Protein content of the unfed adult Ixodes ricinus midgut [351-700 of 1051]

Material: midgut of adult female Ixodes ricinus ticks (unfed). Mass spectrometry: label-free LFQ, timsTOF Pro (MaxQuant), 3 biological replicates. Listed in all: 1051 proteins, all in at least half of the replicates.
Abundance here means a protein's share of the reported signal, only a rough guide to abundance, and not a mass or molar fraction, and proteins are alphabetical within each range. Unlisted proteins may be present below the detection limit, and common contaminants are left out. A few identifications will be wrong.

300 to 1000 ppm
A0A090X8Q1 (putative peroxisomal 3-ketoacyl-coa-thiolase); A0A090XAP8 (Putative leucine-rich acidic nuclear protein); A0A090XC04 (Coiled-coil tumor protein d52); A0A090XFH6 (Putative acyl-coa synthetase); A0A0K8R368 (NADH dehydrogenase [ubiquinone] iron-sulfur protein 4, mitochondrial); A0A0K8R5J2 (Putative dna-bridging protein baf); A0A0K8R6L0 (putative sodium/potassium-transporting atpase subunit beta-2-like protein - 2 predicted membrane helices); A0A0K8R7S4 (Putative troponin i); A0A0K8R804 (Putative 60s ribosomal protein l10); A0A0K8R849 (putative mitochondrial import inner membrane transloc); A0A0K8R8C3 (Putative 60s ribosomal protein l23); A0A0K8R8C9 (Cytochrome b-c1 complex subunit 6); A0A0K8R9L3 (putative 60s ribosomal protein l24); A0A0K8R9U9 (Peptidyl-prolyl cis-trans isomerase); A0A0K8RAJ7 (putative calponin); A0A0K8RCM1 (putative sorting nexin snx6/tfaf2); A0A0K8RDY9 (putative cysteinyl peptidase - signalP detected).
A0A0K8REP0 (Pyridoxal kinase); A0A0K8RF39 (putative akr1b family of aldo-keto reductase); A0A0K8RGE6 (Putative conserved secreted protein); A0A0K8RGF8 (Putative 40s ribosomal protein s3); A0A0K8RGG2 (Heat shock protein 83); A0A0K8RHS7 (Putative microplusin); A0A0K8RHU7 (Coiled-coil domain-containing protein 58); A0A0K8RJ61 (Putative 26s proteasome regulatory complex atpase rpt3); A0A0K8RKF6 (40S ribosomal protein S3a); A0A0K8RKW5 (60S ribosomal protein L13); A0A0K8RL85 (putative 40s ribosomal protein s10); A0A0K8RNP8 (putative splicing factor sc35); A0A0K8RNR6 (40S ribosomal protein S15); A0A0K8RNW3 (Putative prostamide/prostaglandin f synthase); A0A0K8RNZ5 (Putative glyoxylase); A0A0K8RPU0 (Proteasome subunit alpha type); A0A0K8RRY2 (putative late endosomal/lysosomal adaptor mapk and mtor activator 1 rhipicephalus pulchellus).
A0A131XNV2 (putative cytosol aminopeptidase, partial); A0A131XSG9 (putative eukaryotic translation initiation factor 3 subunit d); A0A131XTH3 (putative splicing factor arginine/serine-rich 10 transformer 2); A0A131XUB5 (putative 60s ribosomal protein l9); A0A131XUG2 (putative heat shock protein); A0A131XX59 (IDP); A0A131XX76 (putative pyruvate kinase); A0A131XXL5 (putative atp synthase-like protein); A0A131XY52 (putative polyc-binding alphacp-1); A0A131XYL0 (putative 2-oxoglutarate dehydrogenase e1 subunit, partial); A0A131XZT3 (putative synaptic vesicle membrane protein vat-1 log-like isoform x1); A0A131Y024 (putative ubiquinone oxidoreductase ndufa2/b8 subunit); A0A131Y064 (putative adenylate kinase); A0A131Y0D6 (putative enoyl-coa hydratase, partial); A0A131Y0F2 (Glycerol-3-phosphate dehydrogenase); A0A131Y0H7 (putative multifunctional chaperone 14-3-3 family); A0A131Y0R0 (putative citrate synthase).
A0A131Y1K7 (putative ubiquinone oxidoreductase ndufa7/b14.5a subunit); A0A131Y208 (putative chaperonin complex component tcp-1 delta subunit cct4); A0A131Y324 (putative transcription factor nfat subunit nf45); A0A131Y3D0 (putative macrophage migration inhibitory factor); A0A131Y497 (putative rna polymerase sigma factor); A0A131Y4H0 (putative glucosamine-6-phosphate isomerase); A0A131Y4T1 (putative flotillin); A0A131Y524 (putative chaperonin complex component tcp-1 alpha subunit cct1); A0A131Y5I8 (putative the pb1 domain found in tfg protein, partial); A0A131Y6H4 (putative rna-binding protein la); A0A131Y7C4 (putative conserved secreted protein precursor, partial); A0A131Y8P5 (Uncharacterized protein); A0A131Y8Y7 (putative ubiquitin c-terminal hydrolase uchl1); A0A131YBA7 (putative heat shock protein); A0A131YCC3 (putative signal transduction protein p25, partial); A0A147BGB5 (putative hsp90 co-chaperone p23 amblyomma aureolatum); A0A147BHT9 (putative mitochondrial translation elongation factor ef-tsmt).
A0A147BV51 (putative mitochondrial import inner membrane translocase); A0A6B0V6K2 (Putative tropomyosin); A0A6B0V6N8 (putative chloride intracellular channel exc-4); A0A6B0VB44 (Putative rna-binding protein); A0A6B0VB57 (Putative secreted protein); A0A6B0VGH0 (putative succinate dehydrogenase flavoprotein subunit, partial); E5D589 (Ir86-1 protein); Irseq_1031838 (putative 26s proteasome regulatory complex - probable fragment); Irseq_635966 (putative translation initiation factor); Irseq_638815 (putative polyprotein - probable fragment); Irseq_655487 (putative methanethiol oxidase); Irseq_780802 (putative cathepsin b - signalP detected); Irseq_953279 (putative calcium-transporting atpase sarcoplasmic/endoplasmic reticulum type - 10 predicted membrane helices); Irseq_958027 (putative nad+ adp-ribosyltransferase - probable fragment); Irseq_999511 (putative l-idonate 5-dehydrogenase); rpl4 (Putative ribosomal protein); seqSigP-626681 (putative cathepsin b - signalP detected).
seqSigP-830581 (putative epoxide hydrolase 1 precursor - 23 OH-glycosylation sites - signalP detected); seqSigP-945427 (putative mucin - signalP detected - GPI anchored); V5GLP5 (Integrin beta); V5GYS7 (Putative spectrin beta chain); V5H0V0 (Putative phosphoglucomutase); V5H1M0 (ATP synthase subunit e, mitochondrial); V5H217 (Beta-hexosaminidase); V5H318 (Putative translation elongation factor ef-1alpha); V5H7X7 (Putative trna-specific adenosine deaminase 1); V5H983 (Phospholipase B-like); V5HC09 (Protein CDV3 homolog); V5HCL8 (putative secreted protein, partial); V5HF90 (putative alternative splicing factor, partial); V5HFM3 (Putative mucin-2-like protein); V5HKE3 (Putative lpxtg-motif cell wall anchor domain protein); V5HM32 (Putative secreted protein); V5HPG4 (Putative alanine aminotransferase).
V5HQ08 (putative programmed cell death protein - signalP detected); V5HQC5 (Putative vigilin); V5HR60 (Putative mitochondrial/chloroplast ribosomal protein l12); V5HSY5 (putative electron transfer flavoprotein ubiquinone oxidoreductase); V5HUE2 (Putative sorting nexin isoform 1 protein); V5HXI6 (Putative nucleolar and coiled-body phosphoprotein 1); V5I135 (Putative alpha crystallins); V5I185 (Uncharacterized protein); V5I1X1 (Putative 2-oxoglutarate dehydrogenase e1 subunit); V5I225 (Putative z band alternatively spliced pdz-motif protein 66); V5IBC4 (Putative dehydrogenase with different specificities related to short-chain alcohol dehydrogenase); V5ICH4 (putative succinate dehydrogenase); V5ICR4 (putative tetraspanin family ixodes ricinus - probable fragment - signalP detected - 2 predicted membrane helices - GPI anchored); V5IFI4 (Putative syntenin-1); V5IHV4 (putative eukaryotic translation initiation factor 4e binding protein - probable fragment - 10 OH-glycosylation sites); V5IJF2 (Uncharacterized protein); V5IJN1 (Putative hydrolytic enzyme of the alpha/beta hydrolase fold).

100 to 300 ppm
A0A090XAA0 (putative nucleoside phosphatase - 2 predicted membrane helices); A0A090XAJ8 (Putative heat shock protein); A0A090XAU2 (putative eukaryotic translation initiation factor 5); A0A090XC46 (putative aldehyde dehydrogenase, partial); A0A090XC75 (Vesicle-fusing ATPase); A0A090XC99 (26S proteasome non-ATPase regulatory subunit 4); A0A090XDF6 (Putative host cell transcription factor hcfc1); A0A090XDT2 (putative c1-tetrahydrofolate synthase - probable fragment); A0A0K8R316 (putative adenine phosphoribosyltransferase); A0A0K8R380 (Putative head-elevated expression protein); A0A0K8R3L8 (Phosphoglycerate mutase (2,3-diphosphoglycerate-independent)); A0A0K8R4G6 (putative actin-related protein 3); A0A0K8R4R6 (Isocitrate dehydrogenase); A0A0K8R5J6 (Putative dna-bridging protein baf); A0A0K8R613 (putative fkbp-type peptidyl-prolyl cis-trans isomerase).
A0A0K8R6V0 (Putative nucleic acid-binding protein); A0A0K8R709 (putative proteasome beta type-7 subunit); A0A0K8R7N7 (Putative cytotoxin-like protein); A0A0K8R7Q8 (Uncharacterized protein); A0A0K8R833 (MICOS complex subunit); A0A0K8R837 (GDP-4-keto-6-deoxy-D-mannose-3,5-epimerase-4-reductase); A0A0K8R8D1 (Eukaryotic translation initiation factor 3 subunit J); A0A0K8R8H6 (putative 20s proteasome); A0A0K8R904 (Putative small heat shock protein ii); A0A0K8R9B7 (Mitochondrial import receptor subunit TOM22 homolog); A0A0K8R9F9 (Peptidase_M3 domain-containing protein); A0A0K8R9L7 (putative sorting nexin); A0A0K8R9X1 (Putative long chain fatty acid acyl-coa ligase); A0A0K8R9X6 (putative degradation arginine-rich protein for mis-folding - signalP detected); A0A0K8RA30 (putative ribosomal protein l27a).
A0A0K8RAU1 (putative ubiquinone oxidoreductase); A0A0K8RBF5 (Prefoldin subunit 4); A0A0K8RC10 (Putative myotrophin and similar); A0A0K8RC33 (40S ribosomal protein S23); A0A0K8RD11 (Putative 26s proteasome regulatory complex atpase rpt4); A0A0K8RD14 (Putative nucleosome assembly protein nap-1); A0A0K8RD89 (putative succinyl-coa synthetase); A0A0K8RE52 (Transaldolase); A0A0K8REE7 (60S acidic ribosomal protein P0); A0A0K8REP7 (Putative trna-binding protein); A0A0K8RFL9 (putative eukaryotic); A0A0K8RHD9 (Putative pgfg repeat protein); A0A0K8RHM7 (60S ribosomal protein L23); A0A0K8RHM9 (putative glutathione s-transferase); A0A0K8RHT1 (Putative transcription factor).
A0A0K8RIC8 (putative multifunctional methyltransferase subunit trm112-like protein); A0A0K8RIL4 (Putative huntingtin-interacting protein); A0A0K8RIY8 (putative 60s ribosomal protein l21); A0A0K8RJF7 (EF-hand domain-containing protein); A0A0K8RJJ5 (Hsp90 chaperone protein kinase-targeting subunit); A0A0K8RK49 (putative isocitrate dehydrogenase); A0A0K8RKK9 (Putative glutaredoxin); A0A0K8RKN1 (putative transcriptional regulator dj-1 ixodes ricinus); A0A0K8RLI6 (Putative ca2+ sensor ef-hand superfamily); A0A0K8RM72 (putative ferredoxin - probable fragment); A0A0K8RMQ6 (Putative gamma-interferon inducible lysosomal thiol reductase); A0A0K8RMR8 (putative very long chain acyl-coa dehydrogenase); A0A0K8RMU8 (Putative secreted salivary gland peptide); A0A0K8RNV1 (Putative til domain protein); A0A0K8RP16 (Dolichyl-diphosphooligosaccharide--protein glycosyltransferase subunit 1).
A0A0K8RPT1 (Inositol-1-monophosphatase); A0A0K8RQ85 (putative ubiquinone oxidoreductase); A0A0K8RQP9 (putative nipsnap1 protein dermacentor reticulatus); A0A0K8RQR0 (putative cystathionine beta-lyases/cystathionine gamma-synthase); A0A0K8RRK3 (Putative prosaposin); A0A131XQ53 (putative conserved plasma membrane protein, partial); A0A131XQH8 (putative titin isoform x14, partial); A0A131XRF2 (putative programmed cell death protein); A0A131XSG7 (putative prolyl endopeptidase); A0A131XSV0 (putative ras gtpase-activating protein-binding protein 2-like isoform x3); A0A131XTD4 (putative camp-dependent protein kinase type ii regulatory subunit); A0A131XTN3 (putative sulfotransferase, partial); A0A131XUA2 (putative serine/arginine-rich splicing factor 4); A0A131XUE2 (Putative splicing factor proline-and glutamine-rich); A0A131XUH2 (putative ribosome maturation protein sbds).
A0A131XUJ7 (putative mitogen-activated protein kinase, partial); A0A131XVD4 (Putative 26s proteasome regulatory complex subunit); A0A131XVR6 (putative dead-box protein abstrakt); A0A131XVZ7 (putative cytochrome); A0A131XWC4 (putative vesicle coat protein clathrin light chain); A0A131XWC5 (putative eukaryotic translation initiation factor 4 gamma, partial); A0A131XWP1 (putative nucleolar protein, partial); A0A131XX46 (putative ubiquinol cytochrome c reductase subunit rip1); A0A131XXJ8 (putative sorbin and sh3 domain-containing protein, partial); A0A131XXM0 (putative bisphosphate 3-nucleotidase bpnt1/inositol polyphosphate 1-phosphatase); A0A131XXP9 (putative glutamate-trna ligase); A0A131XXQ7 (putative ca2+-binding actin-bundling protein actinin - probable fragment); A0A131XXW9 (putative protein); A0A131XY06 (putative ornithine aminotransferase mitochondrial isoform 2); A0A131XYD4 (putative sulfotransferase).
A0A131XZ58 (putative manganese superoxide dismutase ixodes ricinus); A0A131XZI7 (putative fumarylacetoacetase, partial); A0A131XZZ7 (putative galactokinase); A0A131Y0G2 (putative ubiquinone oxidoreductase ndufv1/51kda subunit); A0A131Y0H4 (putative glycogen phosphorylase); A0A131Y0L0 (putative 20s proteasome regulatory subunit alpha type); A0A131Y0Z9 (putative calcium/calmodulin-dependent serine protein kinase/membrane-associated guanylate kinase); A0A131Y129 (putative glucosidase ii catalytic alpha subunit - signalP detected); A0A131Y139 (putative acetylcholinesterase/butyrylcholinesterase); A0A131Y1G5 (Putative proteasome 25 kDa subunit protein); A0A131Y1N0 (putative cytoskeletal regulator flightless-i, partial); A0A131Y2E8 (putative leucine-rich repeat-containing protein 59 - probable fragment); A0A131Y2W5 (putative dihydrofolate reductase); A0A131Y3F8 (Aspartate--tRNA ligase, cytoplasmic); A0A131Y3J7 (putative wd40 repeat stress protein/actin).
A0A131Y3K3 (putative methyltransferase); A0A131Y3N3 (putative phosphoserine aminotransferase); A0A131Y3U0 (putative mitochondrial inner membrane protein mitofilin); A0A131Y3Y3 (Putative mitochondrial/plastidial beta-ketoacyl-acp reductase); A0A131Y413 (putative alpha-ketoacid-coa transferase); A0A131Y4J2 (Protein arginine methyltransferase NDUFAF7); A0A131Y4L7 (putative glycine/serine hydroxymethyltransferase); A0A131Y606 (putative mrna cleavage and polyadenylation factor i complex subunit rna15); A0A131Y612 (Putative complement component 1 q subcomponent binding protein/mrna splicing factor sf2 subunit p32); A0A131Y665 (putative molecular chaperone prefoldin subunit 2); A0A131Y681 (Putative casein kinase substrate phosphoprotein pp28); A0A131Y686 (putative glutathione s-transferase); A0A131Y753 (putative ribosomal protein l31); A0A131Y7K5 (putative secreted protein, partial); A0A131Y7V1 (Putative ribosomal protein l22).
A0A131Y9A9 (putative mitochondrial f1f0-atp synthase); A0A131Y9B2 (putative cyclopropane fatty acid synthase, partial); A0A131Y9F5 (putative dna-directed rna polymerase i subunit rpa49-like protein); A0A131YAS2 (putative transglutaminase/protease-like protein, partial); A0A131YAT9 (putative kgd alpha-ketoglutarate decarboxylase - 37 OH-glycosylation sites - 37 NetOglyc sites); A0A147BGY7 (Putative lamin b receptor); A0A147BH31 (Nucleoprotein TPR); A0A147BHH8 (Putative cytochrome b5 domain-containing protein); A0A147BHT0 (Putative rna-binding protein hnrnp-m); A0A147BKM0 (Putative lysosomal pro-x carboxypeptidase); A0A147BSP2 (putative ferredoxin/adrenodoxin reductase, partial); A0A147BUS7 (putative vacuolar h+-atpase v1 sector subunit a); A0A147BUX4 (F-actin-capping protein subunit beta); A0A147BVT1 (putative elongation factor-1 gamma); A0A6B0U3Q6 (Uncharacterized protein).
A0A6B0V4C1 (Putative beta-keto acyl carrier protein reductase); A0A6B0VC65 (putative aspartate aminotransferase/glutamic oxaloacetic transaminase aat2/got1); A0A6B0VC67 (Putative heteroproteinous nuclear ribonucleoprotein r rrm superfamily); A0A6B0VED9 (Putative adhesion-type protein); A0A6B0VI28 (Putative non-specific serine/threonine protein kinase); A4GTA7 (Cathepsin B-like cysteine protease form 1); Irseq_1027470 (putative selenoprotein m); Irseq_1047219 (putative microplusin); Irseq_1221860 (putative paramyosin - 14 OH-glycosylation sites - 14 NetOglyc sites); Irseq_638533 (putative neural cell adhesion molecule l1 - probable fragment); Irseq_679955 (putative protein - signalP detected - 4 predicted membrane helices); Irseq_719921 (putative low molecular weight phosphotyrosine protein phosphatase isoform 1); Irseq_783023 (putative toll-like receptor 7 - signalP detected - GPI anchored); Irseq_832845 (putative pyruvate dehydrogenase complex dihydrolipoamide acetyltransferase); Irseq_848240 (putative microtubule-actin cross-linking factor 1-like protein ornithodoros turicata - 11 OH-glycosylation sites - 11 NetOglyc sites).
Irseq_876103 (putative proliferation-associated protein 2g4); Irseq_876106 (putative proliferation-associated protein 2g4); Irseq_886440 (putative gamma-glutamyltransferase - 2 predicted membrane helices); Irseq_892576 (putative steroid reductase required for elongation of the very long chain fatty acids - signalP detected - 5 predicted membrane helices); Irseq_930221 (putative serine protease - signalP detected); Irseq_949416 (putative neural cell adhesion molecule l1); seqSigP-1056263 (putative glycosyl hydrolase - probable fragment - signalP detected); seqSigP-1105432 (putative fatty acid oxidation complex); seqSigP-636763 (putative cytotoxin - signalP detected); seqSigP-776529 (putative caspase); seqSigP-787190 (putative neutral alpha-glucosidase c - signalP detected); seqSigP-908794 (putative lipoprotein amino terminal region - signalP detected); V5GIZ7 (putative alpha-d-galactosidase melibiase, partial); V5GLR5 (Putative integral to membrane); V5GMU7 (Putative secreted protein).
V5GSI9 (Putative glyoxylate/hydroxypyruvate reduct); V5GX96 (Putative microtubule-associated protein rp/eb family member 3 isoform 3); V5GY25 (Clathrin heavy chain); V5GYC9 (Putative s-adenosylcysteine hydrolase); V5GZ03 (Putative adenylate cyclase-associated protein cap/srv2p); V5H0G1 (putative 26s proteasome non-atpase regulatory subunit 1-like protein - signalP detected); V5H0J6 (OCIA domain-containing protein); V5H282 (Glutamate synthase (NADPH)); V5H4R6 (Putative myosin regulatory light chain ef-hand protein superfamily); V5H5K1 (putative dihydropteridine reductase dhpr/qdpr); V5H8F2 (Malate dehydrogenase); V5H9G9 (putative nucleolar protein 58); V5HAX4 (Putative secreted protein); V5HBA0 (Putative abc transporter c family member); V5HBD3 (Putative gamma-interferon inducible lysosomal thiol reductase).
V5HD57 (putative acylpyruvase fahd1 - probable fragment); V5HDB3 (Putative furin-like protease 2); V5HDG6 (Delta-1-pyrroline-5-carboxylate synthase); V5HDN5 (Putative gamma-butyrobetaine2-oxoglutarate dioxygenase); V5HDT5 (Putative cathepsin b); V5HDZ8 (Putative mitochondrial/plastidial beta-ketoacyl-acp reductase); V5HE64 (Twinfilin); V5HFA0 (Putative tetraspanin family); V5HH08 (Putative glutathione s-transferase mu 1); V5HH33 (Putative 26s proteasome regulatory complex atpase rpt5); V5HHK4 (Putative lysosomal beta-galactosid); V5HHX5 (Putative rgs-gaip); V5HJJ8 (Putative xaa-pro dipeptidase); V5HJQ1 (putative ca2+/calmodulin-dependent protein kinase ii); V5HKA9 (Putative secreted protein).
V5HKQ3 (Pyruvate dehydrogenase E1 component subunit beta); V5HN56 (putative 60s ribosomal protein l7ae); V5HPP0 (putative poly); V5HPW3 (putative camp-dependent protein kinase type i regulatory subunit isoform 1); V5HQ04 (putative beta-keto acyl carrier protein reductase); V5HQU4 (putative protein ndrg1 - 11 OH-glycosylation sites - 11 NetOglyc sites); V5HRB4 (Putative tomosyn); V5HUJ8 (putative protein - signalP detected - 3 predicted membrane helices); V5HVK5 (Glyoxylate reductase 1 homolog); V5HWR0 (Putative adp-ribosylation factor gtpase-activating protein 3); V5HX21 (Protein transport protein Sec61 subunit beta); V5HX67 (Secretory carrier-associated membrane protein); V5HX85 (Putative heat shock protein 70 b2); V5HXA8 (60S ribosomal protein L18); V5HXC0 (putative hnrnp-l/ptb/hephaestus splicing factor family).
V5HZ16 (Putative flavonol reductase/cinnamoyl-coa reductase); V5I0H8 (putative sulfotransferase); V5I405 (Complex I-MWFE); V5I4I8 (Putative ubiquilin-4 danio rerio ataxin-1 ubiquitin-like protein); V5I505 (UV excision repair protein RAD23); V5I5J4 (Putative collagen alpha-5iv chain); V5IB86 (putative glycosylasparaginase); V5IBS8 (Putative acyl-coa synthetase); V5ICK7 (Putative secreted protein); V5ICT5 (Putative conserved secreted protein); V5IDT0 (putative vacuolar protein); V5IFD0 (Putative quinone oxidoreductase); V5IFE9 (Uncharacterized protein); V5IFR2 (putative asparaginyl peptidase, partial); V5IGY2 (Putative sulfotransferase).
V5IH29 (Putative dosage compensation complex subunit mle); V5IHP7 (Putative transformation upregulated nuclear protein); V5IIV3 (eIF-4F 25 kDa subunit); V5IJL8 (Putative secreted protein); V5IJU7 (Putative chaperonin complex component tcp-1 zeta subunit cct6); V5IK14 (putative ribosome bioproteinis protein).